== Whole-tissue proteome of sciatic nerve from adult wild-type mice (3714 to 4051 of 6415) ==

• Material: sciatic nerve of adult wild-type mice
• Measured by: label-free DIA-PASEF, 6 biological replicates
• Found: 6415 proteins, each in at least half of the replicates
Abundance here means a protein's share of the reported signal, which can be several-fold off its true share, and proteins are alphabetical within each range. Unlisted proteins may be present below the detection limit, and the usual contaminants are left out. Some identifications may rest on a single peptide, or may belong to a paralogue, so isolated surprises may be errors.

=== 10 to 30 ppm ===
• Abcb7 Iron-sulfur clusters transporter ABCB7, mitochondrial
• Abcb8 Mitochondrial potassium channel ATP-binding subunit
• Abcd2 ATP-binding cassette sub-family D member 2
• Acbd6 Acyl-CoA-binding domain-containing protein 6
• Ace2 Angiotensin-converting enzyme 2
• Acot2 Acyl-coenzyme A thioesterase 2, mitochondrial
• Acox3 Peroxisomal acyl-coenzyme A oxidase 3
• Acsl3 Fatty acid CoA ligase Acsl3
• Acsl4 Long-chain-fatty-acid--CoA ligase 4
• Adpgk ADP-dependent glucokinase
• Aga N(4)-(beta-N-acetylglucosaminyl)-L-asparaginase
• Akap13 A-kinase anchor protein 13
• Akt1 RAC-alpha serine/threonine-protein kinase
• Aldh16a1 Aldehyde dehydrogenase family 16 member A1
• Aldh18a1 Delta-1-pyrroline-5-carboxylate synthase
• Aldh1a7 Aldehyde dehydrogenase, cytosolic 1
• Amy1 Alpha-amylase 1
• Ankle2 Ankyrin repeat and LEM domain-containing protein 2
• Ankrd13d Ankyrin repeat domain-containing protein 13D
• Ap3b1/Ap3b2 AP-3 complex subunit beta-1
• Arhgap44 Rho GTPase-activating protein 44
• Arhgap5 Rho GTPase-activating protein 5
• Armcx3 Armadillo repeat-containing X-linked protein 3
• Art4 Ecto-ADP-ribosyltransferase 4
• As3mt Arsenite methyltransferase
• Asns Asparagine synthetase [glutamine-hydrolyzing]
• Aspscr1 Tether containing UBX domain for GLUT4
• Ate1 Arginyl-tRNA--protein transferase 1
• Aup1 Lipid droplet-regulating VLDL assembly factor AUP1
• Baiap2 BAR/IMD domain-containing adapter protein 2
• Bckdk Branched-chain alpha-ketoacid dehydrogenase kinase
• Bcl2l2 Bcl-2-like protein 2
• Bcr Breakpoint cluster region protein
• Bicd1/Bicd2 Protein bicaudal D homolog 1
• Bloc1s1 Biogenesis of lysosome-related organelles complex 1 subunit 1
• Bmpr2 Bone morphogenetic protein receptor type-2
• Bpnt2 Golgi-resident adenosine 3',5'-bisphosphate 3'-phosphatase
• Brcc3 Lys-63-specific deubiquitinase BRCC36
• C2 Complement C2
• Caskin1 Caskin-1
• Cbx5 Chromobox protein homolog 5
• Ccar1 Cell division cycle and apoptosis regulator protein 1
• Ccdc50 Coiled-coil domain-containing protein 50
• Ccdc90b Coiled-coil domain-containing protein 90B, mitochondrial
• Cd5l CD5 antigen-like
• Ceacam1 Cell adhesion molecule CEACAM1
• Cert1 Ceramide transfer protein
• Ces1f Carboxylesterase 1F
• Chd4 Chromodomain-helicase-DNA-binding protein 4
• Chn1 N-chimaerin
• Cnpy3 Protein canopy homolog 3
• Cnst Consortin
• Cog5 Conserved oligomeric Golgi complex subunit 5
• Cog7 Conserved oligomeric Golgi complex subunit 7
• Colec12 Collectin-12
• Commd10 COMM domain-containing protein 10
• Commd5 COMM domain-containing protein 5
• Cops7b COP9 signalosome complex subunit 7b
• Coq5 2-methoxy-6-polyprenyl-1,4-benzoquinol methylase, mitochondrial
• Cox7a1 Cytochrome c oxidase subunit 7A1, mitochondrial
• Cpb2 Carboxypeptidase B2
• Cpe Carboxypeptidase E
• Cpsf6 Cleavage and polyadenylation specificity factor subunit 6
• Crispld2 Cysteine-rich secretory protein LCCL domain-containing 2
• Crlf3 Cytokine receptor-like factor 3
• Crocc2 Ciliary rootlet coiled-coil protein 2
• Csnk1g2 Casein kinase I isoform gamma-2
• Ctps1 CTP synthase 1
• Ctsl Procathepsin L
• Cttnbp2nl CTTNBP2 N-terminal-like protein
• Cwc15 Spliceosome-associated protein CWC15 homolog
• Cyp2d26 Cytochrome P450 2D26
• Dbh Dopamine beta-hydroxylase
• Dcun1d2 DCN1-like protein 2
• Dcxr L-xylulose reductase
• Ddhd1 Phospholipase DDHD1
• Ddx46 Probable ATP-dependent RNA helicase DDX46
• Ddx58
• Dennd3 DENN domain-containing protein 3
• Deptor DEP domain-containing mTOR-interacting protein
• Dgkg Diacylglycerol kinase gamma
• Diablo Diablo IAP-binding mitochondrial protein
• Dmwd Dystrophia myotonica WD repeat-containing protein
• Dnajb6 DnaJ homolog subfamily B member 6
• Dph5 Diphthine methyl ester synthase
• Dpp10/Dpp6 Inactive dipeptidyl peptidase 10
• Dtnb Dystrobrevin beta
• Ece1 Endothelin-converting enzyme 1
• Echdc3 Enoyl-CoA hydratase domain-containing protein 3, mitochondrial
• Eif2ak2 Interferon-induced, double-stranded RNA-activated protein kinase
• Elp4 Elongator complex protein 4
• Eps8 Epidermal growth factor receptor kinase substrate 8
• Faah Fatty-acid amide hydrolase 1
• Fadd FAS-associated death domain protein
• Fads3 Fatty acid desaturase 3
• Fam83f Protein FAM83F
• Fam91a1 Protein FAM91A1
• Farp2 FERM, ARHGEF and pleckstrin domain-containing protein 2
• Fermt3 Fermitin family homolog 3
• Fez2 Fasciculation and elongation protein zeta-2
• Fhit Bis(5'-adenosyl)-triphosphatase
• Flrt2 Leucine-rich repeat transmembrane protein FLRT2
• Folr2 Folate receptor beta
• Fuca1 Tissue alpha-L-fucosidase
• Fyco1 FYVE and coiled-coil domain-containing protein 1
• Galnt2 Polypeptide N-acetylgalactosaminyltransferase 2
• Gar1 H/ACA ribonucleoprotein complex subunit 1
• Gas1 Growth arrest-specific protein 1
• Gas2l3 GAS2-like protein 3
• Gas6 Growth arrest-specific protein 6
• Gba2 Non-lysosomal glucosylceramidase
• Ggact Gamma-glutamylaminecyclotransferase
• Gldn Gliomedin
• Glrx5 Glutaredoxin-related protein 5, mitochondrial
• Gnb5 Guanine nucleotide-binding protein subunit beta-5
• Golga3 Golgin subfamily A member 3
• Gsdmd Gasdermin-D
• Gstm4 Glutathione S-transferase Mu 4
• Haghl Hydroxyacylglutathione hydrolase-like protein
• Hdac6 Protein deacetylase HDAC6
• Hdgfl2 Hepatoma-derived growth factor-related protein 2
• Hdhd3 Haloacid dehalogenase-like hydrolase domain-containing protein 3
• Hebp1 Heme-binding protein 1
• Hectd3 E3 ubiquitin-protein ligase HECTD3
• Hmga2 High mobility group protein HMGI-C
• Hmgb3 High mobility group protein B3
• Homer1 Homer protein homolog 1
• Hspa14 Heat shock 70 kDa protein 14
• Hspb2 Heat shock protein beta-2
• Hspb7 Heat shock protein beta-7
• Hykk Hydroxylysine kinase
• Icam2 Intercellular adhesion molecule 2
• Ifi204 Interferon-activable protein 204
• Ifitm2 Interferon-induced transmembrane protein 2
• Igf2bp2 Insulin-like growth factor 2 mRNA-binding protein 2
• Inpp5f Phosphatidylinositide phosphatase SAC2
• Inpp5j Phosphatidylinositol 4,5-bisphosphate 5-phosphatase A
• Inpp5k Inositol polyphosphate 5-phosphatase K
• Itgb5 Integrin beta-5
• Itpr1/Itpr2/Itpr3 Inositol 1,4,5-trisphosphate-gated calcium channel ITPR1
• Jarid2 Protein Jumonji
• Josd2 Josephin-2
• Kazn Kazrin
• Kcnj13 Inward rectifier potassium channel 13
• Kcp Kielin/chordin-like protein
• Kpna1/Kpna6 Importin subunit alpha-5
• Kpna2 Importin subunit alpha-1
• Krt7 Keratin, type II cytoskeletal 7
• Lamtor3 Ragulator complex protein LAMTOR3
• Lamtor5 Ragulator complex protein LAMTOR5
• Lbp Lipopolysaccharide-binding protein
• Ldah Lipid droplet-associated hydrolase
• Lhfpl2 LHFPL tetraspan subfamily member 2 protein
• Lhpp Phospholysine phosphohistidine inorganic pyrophosphate phosphatase
• Limd1 LIM domain-containing protein 1
• Lpcat3 Lysophospholipid acyltransferase 5
• Lrba Lipopolysaccharide-responsive and beige-like anchor protein
• Lrch1 Leucine-rich repeat and calponin homology domain-containing protein 1
• Lrrc20 Leucine-rich repeat-containing protein 20
• Maip1 m-AAA protease-interacting protein 1, mitochondrial
• Man1b1 Endoplasmic reticulum mannosyl-oligosaccharide 1,2-alpha-mannosidase
• Man2a1 Alpha-mannosidase 2
• Map3k3 Mitogen-activated protein kinase kinase kinase 3
• Mapk11 Mitogen-activated protein kinase 11
• Mbl2 Mannose-binding protein C
• Mboat1 Membrane-bound glycerophospholipid O-acyltransferase 1
• Me3 NADP-dependent malic enzyme, mitochondrial
• Mfap4 Microfibril-associated glycoprotein 4
• Micu2 Calcium uptake protein 2, mitochondrial
• Mid1ip1 Mid1-interacting protein 1
• Mob3b MOB kinase activator 3B
• Mospd2 Motile sperm domain-containing protein 2
• Mpzl1 Myelin protein zero-like protein 1
• Mrpl40 Large ribosomal subunit protein mL40
• Msmo1 Methylsterol monooxygenase 1
• Msto1 Protein misato homolog 1
• Mta2 Metastasis-associated protein MTA2
• Mtrex Exosome RNA helicase MTR4
• Mtss2 Protein MTSS 2
• Mvb12a Multivesicular body subunit 12A
• Nadk2 NAD kinase 2, mitochondrial
• Ndel1 Nuclear distribution protein nudE-like 1
• Ndrg3 Protein NDRG3
• Nectin2 Nectin-2
• Negr1 Neuronal growth regulator 1
• Ngfr Tumor necrosis factor receptor superfamily member 16
• Nmral1 NmrA-like family domain-containing protein 1
• Npr3 Atrial natriuretic peptide receptor 3
• Nradd Death domain-containing membrane protein NRADD
• Nrap Nebulin-related-anchoring protein
• Nt5c3b 7-methylguanosine phosphate-specific 5'-nucleotidase
• Nt5dc3 5'-nucleotidase domain-containing protein 3
• Ntn1 Netrin-1
• Nudt16 U8 snoRNA-decapping enzyme
• Nudt18 8-oxo-dGDP phosphatase NUDT18
• Nudt7 Peroxisomal coenzyme A diphosphatase NUDT7
• Numb Protein numb homolog
• Nup214 Nuclear pore complex protein Nup214
• Nup54 Nuclear pore complex protein Nup54
• Ocrl Inositol polyphosphate 5-phosphatase OCRL
• Ogfr Opioid growth factor receptor
• Osbpl10/Osbpl11 Oxysterol-binding protein-related protein 10
• Oxsm 3-oxoacyl-[acyl-carrier-protein] synthase, mitochondrial
• P33monox Putative monooxygenase p33MONOX
• Pard3 Partitioning defective 3 homolog
• Parp12 Protein mono-ADP-ribosyltransferase PARP12
• Parp4 Protein mono-ADP-ribosyltransferase PARP4
• Pcbp3 Poly(rC)-binding protein 3
• Pcp4 Calmodulin regulator protein PCP4
• Pde12 2',5'-phosphodiesterase 12
• Pde8a High affinity cAMP-specific and IBMX-insensitive 3',5'-cyclic phosphodiesterase 8A
• Pdxp Chronophin
• Pex5 Peroxisomal targeting signal 1 receptor
• Pgam5 Serine/threonine-protein phosphatase PGAM5, mitochondrial
• Pigs GPI-anchor transamidase component PIGS
• Pitpnm1 Membrane-associated phosphatidylinositol transfer protein 1
• Pkhd1l1 Fibrocystin-L
• Plcl1 Inactive phospholipase C-like protein 1
• Ppp1r9b Neurabin-2
• Ppp6r1 Serine/threonine-protein phosphatase 6 regulatory subunit 1
• Prmt3 Protein arginine N-methyltransferase 3
• Prpf6 Pre-mRNA-processing factor 6
• Prrc2a Protein PRRC2A
• Prrc2c Protein PRRC2C
• Psmg1 Proteasome assembly chaperone 1
• Ptges Prostaglandin E synthase
• Ptges2 Prostaglandin E synthase 2
• Ptpn1 Tyrosine-protein phosphatase non-receptor type 1
• Ptprm Receptor-type tyrosine-protein phosphatase mu
• Pym1 Partner of Y14 and mago
• Rab39b Ras-related protein Rab-39B
• Rabggtb Geranylgeranyl transferase type-2 subunit beta
• Rad21 Double-strand-break repair protein rad21 homolog
• Ranbp9 Ran-binding protein 9
• Rap2c Ras-related protein Rap-2c
• Rassf2 Ras association domain-containing protein 2
• Rbbp7 Histone-binding protein RBBP7
• Rbm12 RNA-binding protein 12
• Rbms1 RNA-binding motif, single-stranded-interacting protein 1
• Rcsd1 CapZ-interacting protein
• Reps1 RalBP1-associated Eps domain-containing protein 1
• Retnla Resistin-like alpha
• Rftn2 Raftlin-2
• Rgs10 Regulator of G-protein signaling 10
• Rmc1 Regulator of MON1-CCZ1 complex
• Rnf213 E3 ubiquitin-protein ligase RNF213
• Rprd2 Regulation of nuclear pre-mRNA domain-containing protein 2
• Rps6ka2 Ribosomal protein S6 kinase alpha-2
• Rps6ka5 Ribosomal protein S6 kinase alpha-5
• Rtn4rl2 Reticulon-4 receptor-like 2
• Scin Scinderin
• Sco2 Protein SCO2 homolog, mitochondrial
• Scyl2 SCY1-like protein 2
• Sdk1 Protein sidekick-1
• Sdr39u1 Epimerase family protein SDR39U1
• Sec23b Protein transport protein Sec23B
• Seh1l Nucleoporin SEH1
• Sel1l Protein sel-1 homolog 1
• Selenom Selenoprotein M
• Serinc3 Serine incorporator 3
• Serpinb8 Serpin B8
• Sf3b6 Splicing factor 3B subunit 6
• Sfxn5 Sideroflexin-5
• Sgca Alpha-sarcoglycan
• Sgip1 SH3-containing GRB2-like protein 3-interacting protein 1
• Sh3tc2 SH3 domain and tetratricopeptide repeat-containing protein 2
• Siglec1 Sialoadhesin
• Sin3a Paired amphipathic helix protein Sin3a
• Slc12a9 Solute carrier family 12 member 9
• Slc25a13 Electrogenic aspartate/glutamate antiporter SLC25A13, mitochondrial
• Slc25a25 Mitochondrial adenyl nucleotide antiporter SLC25A25
• Slc25a35 Solute carrier family 25 member 35
• Slc36a2 Proton-coupled amino acid transporter 2
• Smarca2 SWI/SNF-related matrix-associated actin-dependent regulator of chromatin subfamily A member 2
• Smarcb1 SWI/SNF-related matrix-associated actin-dependent regulator of chromatin subfamily B member 1
• Smarcd1 SWI/SNF-related matrix-associated actin-dependent regulator of chromatin subfamily D member 1
• Smchd1 Structural maintenance of chromosomes flexible hinge domain-containing protein 1
• Smu1 WD40 repeat-containing protein SMU1
• Snx17 Sorting nexin-17
• Spag8 Sperm-associated antigen 8
• Specc1l Cytospin-A
• Sptlc2 Serine palmitoyltransferase 2
• Sqstm1 Sequestosome-1
• Srsf5 Serine/arginine-rich splicing factor 5
• Ssrp1 FACT complex subunit SSRP1
• Stab1 Stabilin-1
• Stag2 Cohesin subunit SA-2
• Stambp STAM-binding protein
• Stard13 StAR-related lipid transfer protein 13
• Stat2 Signal transducer and activator of transcription 2
• Stk38 Serine/threonine-protein kinase 38
• Stk4 Serine/threonine-protein kinase 4
• Sts Steryl-sulfatase
• Stxbp2 Syntaxin-binding protein 2
• Suox Sulfite oxidase, mitochondrial
• Supt6h Transcription elongation factor SPT6
• Synj2bp Synaptojanin-2-binding protein
• Syt1/Syt2 Synaptotagmin-1
• Taco1 Translational activator of cytochrome c oxidase 1
• Taok3 Serine/threonine-protein kinase TAO3
• Tap1 Antigen peptide transporter 1
• Tbc1d10b TBC1 domain family member 10B
• Tcap Telethonin
• Tcn2 Transcobalamin-2
• Tdrd7 Tudor domain-containing protein 7
• Tdrp Testis development-related protein
• Tgfb1i1 Transforming growth factor beta-1-induced transcript 1 protein
• Thyn1 Thymocyte nuclear protein 1
• Tmem258 Dolichyl-diphosphooligosaccharide--protein glycosyltransferase subunit TMEM258
• Tmem38a Trimeric intracellular cation channel type A
• Top3b DNA topoisomerase 3-beta-1
• Tor1aip2
• Trappc13 Trafficking protein particle complex subunit 13
• Trappc2l Trafficking protein particle complex subunit 2-like protein
• Trarg1 Trafficking regulator of GLUT4 1
• Trio Triple functional domain protein
• Trpv2 Transient receptor potential cation channel subfamily V member 2
• Ubac2 Ubiquitin-associated domain-containing protein 2
• Ubqln2 Ubiquilin-2
• Ubxn4 UBX domain-containing protein 4
• Uevld Ubiquitin-conjugating enzyme E2 variant 3
• Ulk3 Serine/threonine-protein kinase ULK3
• Unc119b Protein unc-119 homolog B
• Usp4 Ubiquitin carboxyl-terminal hydrolase 4
• Uvrag UV radiation resistance-associated protein
• Vangl1 Vang-like protein 1
• Vcam1 Vascular cell adhesion protein 1
• Vps41 Vacuolar protein sorting-associated protein 41 homolog
• Washc1 WASH complex subunit 1
• Wdr11 WD repeat-containing protein 11
• Wdr13 WD repeat-containing protein 13
• Wipi1 WD repeat domain phosphoinositide-interacting protein 1
• Xkr6 XK-related protein 6
• Xpo4 Exportin-4
• Yjefn3 YjeF N-terminal domain-containing protein 3
• Zbtb41 Zinc finger and BTB domain-containing protein 41
• Zc3hav1 Zinc finger CCCH-type antiviral protein 1
• Zfr Zinc finger RNA-binding protein